bamC Outer membrane protein assembly factor BamC in Escherichia coli [P0A903]

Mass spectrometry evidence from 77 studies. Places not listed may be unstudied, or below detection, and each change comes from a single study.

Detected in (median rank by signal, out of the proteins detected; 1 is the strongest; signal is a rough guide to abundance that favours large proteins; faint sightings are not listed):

* biofilm — #340 of 2100 (2 studies, 310 to 380)
* adhered cells — #250 of 1000 (1 study)
* cultured cells — #370 of 1700 (63 studies, middle half 290 to 480)
* cultured cells (Escherichia coli with Piromyces finnis) — #360 of 1600 (1 study)
* cultured cells (Escherichia coli with Escherichia phage hildybeyeler) — #540 of 2400 (1 study)
* cultured cells (Escherichia coli with Escherichia virus T7) — #600 of 2700 (1 study)
* cultured cells (Escherichia coli with Eggerthella lenta) — #640 of 1300 (1 study)
* SNU-C5 cells (Homo sapiens with Escherichia coli) — #5100 of 9100 (1 study)

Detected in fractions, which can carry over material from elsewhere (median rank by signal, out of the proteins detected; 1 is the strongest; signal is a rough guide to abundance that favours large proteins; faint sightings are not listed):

* cultured cells, cell surface — #10 of 700 (1 study)
* cultured cells, membrane vesicles — #23 of 1500 (1 study)
* cultured cells, membrane vesicles, gradient fraction 8 — #27 of 2000 (1 study)
* cultured cells, membrane vesicles, gradient fraction 10 — #23 of 1100 (1 study)
* cultured cells, membrane vesicles, gradient fraction 11 — #42 of 1900 (1 study)
* cultured cells, membrane vesicles, gradient fraction 7 — #44 of 2000 (1 study)
* cultured cells, outer membrane — #29 of 400 (1 study)
* cultured cells, membrane vesicles, gradient fraction 6 — #86 of 2000 (1 study)
* cultured cells, membranes — #80 of 1600 (2 studies, 68 to 93)
* cultured cells, Tris/Triton X-100-soluble fraction — #75 of 820 (1 study)
* cultured cells, Tris/SDS-soluble fraction — #75 of 650 (1 study)
* cultured cells, membrane vesicles, gradient fraction 5 — #170 of 2000 (1 study)
* cultured cells, outer membrane vesicles — #57 of 210 (1 study)
* cultured cells, insoluble fraction — #200 of 2000 (2 studies, 100 to 300)
* cultured cells, extracellular vesicles — #140 of 660 (2 studies, 87 to 200)
* cultured cells, membrane vesicles, gradient fraction 4 — #260 of 2000 (1 study)
* cultured cells, 50S ribosomal particles — #190 of 860 (1 study)
* cultured cells, inclusion bodies — #260 of 1100 (1 study)
* cultured cells, protein aggregates — #430 of 2400 (1 study)

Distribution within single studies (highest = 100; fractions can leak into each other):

* fractions of cultured cells: membrane vesicles 100, membrane vesicles, gradient fraction 8 98, membrane vesicles, gradient fraction 10 88, membrane vesicles, gradient fraction 7 66, down to membrane vesicles, gradient fraction 2 11
* fractions of cultured cells: Tris/Triton X-100-soluble fraction 100, Tris/SDS-soluble fraction 80

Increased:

* Escherichia coli W3110 Δrha cells carrying a rhamnose-inducible expression vector, grown in LB; periplasmic hGH production (DsbA signal peptide) vs empty vector: 1.6-fold (n=3)
* Escherichia coli W3110 Δrha cells carrying a rhamnose-inducible expression vector, grown in LB; periplasmic hGH production (Hbp signal peptide) vs empty vector: 1.7-fold (n=3)
* Escherichia coli K-12 cells growing in LB; 90 min outgrowth vs stationary phase (0 min): 1.7-fold (n=2)
* Escherichia coli K-12 MG1655 cells grown in Gutnick minimal medium and nitrogen-starved for 24 h; hfq deletion vs wild type: 1.5-fold (n=3)
* formatotrophic engineered Escherichia coli strains carrying a mevalonate pathway plasmid, grown on formate and glucose; K4M-derived strains (cnFDH) vs K4e parent (psFDH), during mevalonate production: 1.9-fold (n=4)
* engineered formatotrophic Escherichia coli K4 strains carrying the mevalonate pathway plasmid; K4M* strain vs K4e parental strain, during mevalonate production: 1.6-fold (n=4)
* engineered formatotrophic Escherichia coli K4 strains carrying the mevalonate pathway plasmid; evolved K4Me1 vs K4e parental strain, during mevalonate production: 2.1-fold (n=4)
* engineered formatotrophic Escherichia coli K4 strains carrying the mevalonate pathway plasmid; evolved K4Me2 vs K4e parental strain, during mevalonate production: 2.1-fold (n=4)
* human SNU-C5 colorectal cancer cells; EPEC-0 infection (2 h) vs uninfected: 19-fold (n=2)
* human SNU-C5 colorectal cancer cells; EPEC-1 infection (2 h) vs uninfected: 100-fold (n=2)
* human SNU-C5 colorectal cancer cells; EPEC-2 infection (2 h) vs uninfected: 78-fold (n=2)
* human SNU-C5 colorectal cancer cells; EPEC-1 TirAA infection (2 h) vs uninfected: 120-fold (n=2)

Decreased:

* OOPS interphase (protein-RNA adducts) from UV-cross-linked Escherichia coli K-12 DH5α cells grown in M9LB medium; early stationary phase vs exponential phase: 1.6-fold (n=3)

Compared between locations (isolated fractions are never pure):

* Escherichia coli K-12 MG1655 cells grown in LB to early stationary phase; Tris/Triton X-100-soluble fraction vs Tris-soluble fraction: quantified only in Triton-soluble (n=3)
* Escherichia coli K-12 MG1655 cells grown in LB to early stationary phase; Tris/SDS-soluble fraction vs Tris-soluble fraction: quantified only in SDS-soluble (n=3)
* Escherichia coli cultured cells; outer membrane vesicles vs parent whole bacteria: 22-fold higher (n=3)